**Regulation of nuclear pre-mRNA domain-containing 1B (rprd1b) in Danio rerio**

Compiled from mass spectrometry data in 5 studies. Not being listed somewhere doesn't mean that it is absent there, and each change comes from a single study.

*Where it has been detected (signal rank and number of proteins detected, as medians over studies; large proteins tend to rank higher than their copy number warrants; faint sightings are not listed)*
• larval trunk: no. 1700 of 5700 (1 study)
• embryo: no. 2500 of 7700 (1 study)
• liver: no. 2500 of 5200 (1 study)
• PAC2 cells: no. 3300 of 6400 (1 study)
• ventricle: no. 3000 of 5000 (1 study)
• atrium: no. 3100 of 5300 (1 study)